**Mce-family protein mce1f (MSMEG_0139), Mycolicibacterium smegmatis**

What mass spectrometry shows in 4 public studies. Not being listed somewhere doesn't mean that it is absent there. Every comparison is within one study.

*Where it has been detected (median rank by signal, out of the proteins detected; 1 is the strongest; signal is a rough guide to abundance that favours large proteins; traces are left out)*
• cultured cells | rank 1300 of 3100 (2 studies, 710 to 1800)

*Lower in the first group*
• Mycolicibacterium smegmatis MC2 155 cultures grown in 7H9 medium; heat shock 45 °C for 3 h vs 37 °C, wild type: 13× (n=3)

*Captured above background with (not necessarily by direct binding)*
• anti-HA immunoprecipitates from Mycolicibacterium smegmatis mc2155 cultures; HA-Mce4A pull-down vs HA control: 4.9× (n=2)